**Rattus norvegicus Micall2 MICAL-like protein 2**

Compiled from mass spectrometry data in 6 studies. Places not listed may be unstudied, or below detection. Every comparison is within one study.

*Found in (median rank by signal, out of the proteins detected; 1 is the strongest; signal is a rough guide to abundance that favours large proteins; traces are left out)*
* NR8383 cells | no. 2900 of 6000 (1 study)
* cardiomyocytes | no. 2800 of 5500 (1 study)
* bone marrow mesenchymal stromal cells | no. 3400 of 7300 (1 study)
* INS-1E cells | no. 6700 of 10000 (1 study)

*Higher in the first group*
* Tbx18 transduction vs GFP transduction — neonatal rat ventricular myocytes in culture — 1.9x (n=5)

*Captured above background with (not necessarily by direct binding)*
* Cypher-BioID2 pull-down vs BioID2 alone — streptavidin pull-downs of biotinylated proteins from neonatal rat ventricular cardiomyocytes expressing BioID2 — 22x (n=3)